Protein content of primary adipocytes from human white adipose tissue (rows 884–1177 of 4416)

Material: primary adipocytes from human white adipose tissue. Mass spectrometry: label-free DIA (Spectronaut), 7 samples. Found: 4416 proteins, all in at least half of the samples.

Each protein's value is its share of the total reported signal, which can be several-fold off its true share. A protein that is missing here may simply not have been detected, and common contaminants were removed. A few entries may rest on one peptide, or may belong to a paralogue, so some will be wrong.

| Gene | Share (ppm) | Found in |
| --- | --- | --- |
| RAP2A | 130 | 7/7 |
| ACAA1 | 130 | 7/7 |
| TF | 130 | 7/7 |
| S100A16 | 130 | 7/7 |
| ETHE1 | 130 | 7/7 |
| ATP6V1B2 | 130 | 7/7 |
| GPX4 | 130 | 7/7 |
| SRSF3 | 130 | 7/7 |
| HSD17B12 | 130 | 7/7 |
| SLC3A2 | 130 | 7/7 |
| SSPN | 130 | 7/7 |
| MT-CO3 | 130 | 7/7 |
| TMED2 | 130 | 7/7 |
| ATL2 | 130 | 7/7 |
| PSMD13 | 130 | 7/7 |
| PON2 | 130 | 7/7 |
| STRAP | 130 | 7/7 |
| SUB1 | 130 | 7/7 |
| HK2 | 130 | 7/7 |
| HYI | 130 | 7/7 |
| PSMD6 | 120 | 7/7 |
| PSMC5 | 120 | 7/7 |
| APBB1IP | 120 | 7/7 |
| ERO1A | 120 | 7/7 |
| RARS1 | 120 | 7/7 |
| MCCC1 | 120 | 7/7 |
| AFG3L2 | 120 | 7/7 |
| APOD | 120 | 7/7 |
| TMEM205 | 120 | 7/7 |
| NDUFS7 | 120 | 7/7 |
| SYNM | 120 | 7/7 |
| CPNE3 | 120 | 7/7 |
| RCN1 | 120 | 7/7 |
| CLC | 120 | 6/7 |
| RPL13A | 120 | 7/7 |
| RPL23A | 120 | 7/7 |
| RPL9 | 120 | 7/7 |
| SCARB2 | 120 | 7/7 |
| MME | 120 | 7/7 |
| GPD1L | 120 | 7/7 |
| RBCK1 | 120 | 7/7 |
| TOMM70 | 120 | 7/7 |
| ENSEMBL:ENSBTAP00000034412 | 120 | 4/7 |
| ACTR1A | 120 | 7/7 |
| RPL36 | 120 | 7/7 |
| RAD23B | 120 | 7/7 |
| GART | 120 | 7/7 |
| UBXN1 | 120 | 7/7 |
| ITGA6 | 120 | 7/7 |
| UROD | 120 | 7/7 |
| COPS4 | 120 | 7/7 |
| COL1A2 | 120 | 7/7 |
| SNRPE | 120 | 7/7 |
| LAMTOR1 | 120 | 7/7 |
| ARPC5 | 120 | 7/7 |
| DHX9 | 120 | 7/7 |
| NIPSNAP3B | 120 | 7/7 |
| TGFBR1 | 120 | 7/7 |
| GARS1 | 120 | 7/7 |
| STBD1 | 120 | 7/7 |
| DCTN2 | 120 | 7/7 |
| RTRAF | 120 | 7/7 |
| ARF6 | 120 | 7/7 |
| ACSF2 | 120 | 7/7 |
| BCKDHA | 120 | 7/7 |
| HMGN3 | 120 | 7/7 |
| GHITM | 120 | 7/7 |
| ERGIC1 | 120 | 7/7 |
| PDIA4 | 120 | 7/7 |
| CSNK2A1 | 120 | 7/7 |
| HNRNPA1 | 120 | 7/7 |
| AIMP2 | 120 | 7/7 |
| EPDR1 | 110 | 7/7 |
| TXN2 | 110 | 7/7 |
| CA2 | 110 | 7/7 |
| DYNC1I2 | 110 | 7/7 |
| ITGAV | 110 | 7/7 |
| HP1BP3 | 110 | 7/7 |
| TNKS1BP1 | 110 | 7/7 |
| TMEM256 | 110 | 7/7 |
| MAPRE3 | 110 | 7/7 |
| MAP1B | 110 | 7/7 |
| NCL | 110 | 7/7 |
| TSN | 110 | 7/7 |
| EIF4G1 | 110 | 7/7 |
| PSMB3 | 110 | 7/7 |
| TIMM44 | 110 | 7/7 |
| PLEKHO2 | 110 | 7/7 |
| ITSN1 | 110 | 7/7 |
| PPP3CA | 110 | 7/7 |
| KANK2 | 110 | 7/7 |
| FARSA | 110 | 7/7 |
| PIN1 | 110 | 7/7 |
| CD248 | 110 | 7/7 |
| MAPRE1 | 110 | 7/7 |
| SGCD | 110 | 7/7 |
| CNN3 | 110 | 7/7 |
| RHOT1 | 110 | 7/7 |
| ELOVL5 | 110 | 7/7 |
| UBE2M | 110 | 7/7 |
| PRKAA1 | 110 | 7/7 |
| HNRNPR | 110 | 7/7 |
| PALMD | 110 | 7/7 |
| SLC1A5 | 110 | 7/7 |
| FLNB | 110 | 7/7 |
| SHMT1 | 110 | 7/7 |
| MTCH1 | 110 | 7/7 |
| EIF4EBP1 | 110 | 7/7 |
| CARS1 | 110 | 7/7 |
| EPB41L1 | 110 | 7/7 |
| NDUFB8 | 110 | 7/7 |
| PSMD1 | 110 | 7/7 |
| THEM6 | 110 | 7/7 |
| STOML2 | 110 | 7/7 |
| PRKAG1 | 110 | 7/7 |
| DMAC1 | 110 | 6/7 |
| PDE2A | 110 | 7/7 |
| SEC31A | 110 | 7/7 |
| SNRPD2 | 110 | 7/7 |
| APOO | 110 | 7/7 |
| DNAJC16 | 110 | 6/7 |
| TFG | 110 | 7/7 |
| VAPB | 110 | 7/7 |
| PGLS | 110 | 7/7 |
| NRAS | 110 | 7/7 |
| RAP2C | 110 | 7/7 |
| GNA13 | 110 | 7/7 |
| CUL3 | 110 | 7/7 |
| CCNYL2 | 110 | 7/7 |
| RPL3 | 110 | 7/7 |
| CATSPERG | 110 | 7/7 |
| DCAF8 | 110 | 7/7 |
| AP2A1 | 110 | 7/7 |
| NDUFB11 | 110 | 7/7 |
| RANBP1 | 110 | 7/7 |
| LNPK | 110 | 7/7 |
| LAMA5 | 110 | 7/7 |
| TBCA | 110 | 7/7 |
| CNDP2 | 110 | 7/7 |
| SDHC | 100 | 7/7 |
| SEC61A1 | 100 | 7/7 |
| ACSL3 | 100 | 7/7 |
| UQCRQ | 100 | 7/7 |
| SLC1A3 | 100 | 7/7 |
| NDUFB10 | 100 | 7/7 |
| MYDGF | 100 | 7/7 |
| ECSIT | 100 | 6/7 |
| RAB5B | 100 | 7/7 |
| ACOX1 | 100 | 7/7 |
| RCN3 | 100 | 7/7 |
| ELOB | 100 | 7/7 |
| NFU1 | 100 | 7/7 |
| LRPPRC | 100 | 7/7 |
| COQ8A | 100 | 7/7 |
| DCUN1D3 | 100 | 7/7 |
| EMD | 100 | 7/7 |
| LGALS8 | 100 | 5/7 |
| KANK4 | 100 | 7/7 |
| PNPLA2 | 100 | 7/7 |
| SEC23A | 100 | 7/7 |
| SPON1 | 100 | 5/7 |
| CLTCL1 | 100 | 7/7 |
| ANP32B | 100 | 7/7 |
| RPL38 | 100 | 7/7 |
| NDUFS6 | 100 | 7/7 |
| HEBP1 | 100 | 7/7 |
| TPSB2 | 100 | 7/7 |
| NPLOC4 | 100 | 7/7 |
| TMED4 | 100 | 7/7 |
| PEF1 | 100 | 7/7 |
| SNX2 | 100 | 7/7 |
| EHBP1 | 100 | 7/7 |
| SRM | 100 | 7/7 |
| PGM3 | 100 | 7/7 |
| GYPC | 100 | 7/7 |
| PSMA2 | 99 | 7/7 |
| PSMD7 | 99 | 7/7 |
| IDH3G | 99 | 7/7 |
| PDLIM5 | 99 | 7/7 |
| BZW1 | 99 | 7/7 |
| COL3A1 | 99 | 7/7 |
| MTARC2 | 99 | 7/7 |
| CORO1B | 99 | 7/7 |
| EIF3B | 99 | 7/7 |
| DUT | 99 | 7/7 |
| HMGCL | 99 | 7/7 |
| BST1 | 99 | 7/7 |
| LIN7C | 99 | 7/7 |
| CTSZ | 99 | 7/7 |
| ATP6V0D1 | 98 | 7/7 |
| EIF2S3 | 98 | 7/7 |
| FAM114A1 | 98 | 7/7 |
| RPL7 | 98 | 7/7 |
| ACP2 | 98 | 7/7 |
| RHEB | 98 | 7/7 |
| CAP2 | 98 | 7/7 |
| COA3 | 98 | 7/7 |
| PPP1CB | 98 | 7/7 |
| TTN | 98 | 7/7 |
| STAT1 | 98 | 7/7 |
| CCS | 98 | 7/7 |
| PCK1 | 98 | 7/7 |
| SLIRP | 98 | 7/7 |
| RUVBL2 | 97 | 7/7 |
| AKT2 | 97 | 7/7 |
| VPS13C | 97 | 7/7 |
| ELMOD2 | 97 | 7/7 |
| PLSCR4 | 97 | 6/7 |
| MTPN | 97 | 7/7 |
| DNAJC21 | 97 | 5/7 |
| YWHAH | 97 | 7/7 |
| PEA15 | 96 | 7/7 |
| NEK7 | 96 | 7/7 |
| RFTN1 | 96 | 7/7 |
| ADK | 96 | 7/7 |
| PTGES3 | 96 | 7/7 |
| DMAC2L | 96 | 7/7 |
| CPNE1 | 96 | 7/7 |
| SPCS3 | 95 | 7/7 |
| LPGAT1 | 95 | 6/7 |
| TRIQK | 95 | 7/7 |
| LGALS12 | 95 | 7/7 |
| HEPACAM | 95 | 7/7 |
| SKP1 | 95 | 7/7 |
| ACYP2 | 95 | 7/7 |
| MMP24OS | 95 | 7/7 |
| LMAN1 | 95 | 7/7 |
| STT3A | 95 | 7/7 |
| MPI | 95 | 7/7 |
| RTN1 | 94 | 7/7 |
| PSMA1 | 94 | 7/7 |
| MAVS | 94 | 7/7 |
| LPCAT3 | 94 | 7/7 |
| NENF | 94 | 7/7 |
| KRT18 | 94 | 5/7 |
| NSF | 94 | 7/7 |
| RPLP2 | 94 | 7/7 |
| TSPYL5 | 94 | 6/7 |
| PMVK | 94 | 7/7 |
| FLOT2 | 93 | 7/7 |
| RPL17 | 93 | 7/7 |
| DDX3X | 93 | 7/7 |
| EIF3A | 93 | 7/7 |
| FDX2 | 93 | 7/7 |
| EIF3E | 93 | 7/7 |
| UFD1 | 93 | 7/7 |
| ACOT13 | 93 | 7/7 |
| EIF4E | 92 | 7/7 |
| PCBD2 | 92 | 7/7 |
| HARS1 | 92 | 7/7 |
| COQ9 | 92 | 7/7 |
| FKBP3 | 91 | 7/7 |
| DHRS3 | 91 | 7/7 |
| LMNB2 | 91 | 7/7 |
| RPL24 | 91 | 7/7 |
| SYVN1 | 91 | 5/7 |
| ACTR1B | 91 | 7/7 |
| STT3B | 91 | 7/7 |
| NOL3 | 91 | 7/7 |
| TMEM167A | 91 | 7/7 |
| RMDN3 | 90 | 7/7 |
| ANP32A | 90 | 7/7 |
| CCT5 | 90 | 7/7 |
| CZIB | 90 | 7/7 |
| HDLBP | 90 | 7/7 |
| ALDH5A1 | 90 | 7/7 |
| MGST2 | 90 | 7/7 |
| WFS1 | 90 | 7/7 |
| MRPS16 | 90 | 7/7 |
| AP2B1 | 90 | 7/7 |
| NQO2 | 89 | 7/7 |
| CD59 | 89 | 7/7 |
| IER3IP1 | 89 | 7/7 |
| STAT3 | 89 | 7/7 |
| OPLAH | 89 | 7/7 |
| TKFC | 89 | 7/7 |
| KPNA6 | 89 | 7/7 |
| LETM1 | 89 | 7/7 |
| NUDT4 | 89 | 6/7 |
| HSD11B1 | 89 | 7/7 |
| SFPQ | 88 | 7/7 |
| CHMP2A | 88 | 7/7 |
| ENSG00000111780 | 88 | 7/7 |
| TBC1D15 | 88 | 7/7 |
| NAMPT | 88 | 7/7 |
| SERBP1 | 88 | 7/7 |
| PFDN1 | 88 | 7/7 |
| DAG1 | 88 | 7/7 |
| MVP | 88 | 7/7 |
| PRELP | 88 | 7/7 |
| SH3KBP1 | 88 | 7/7 |
| ACACA | 88 | 7/7 |
| MAGT1 | 88 | 7/7 |
| PAK2 | 88 | 7/7 |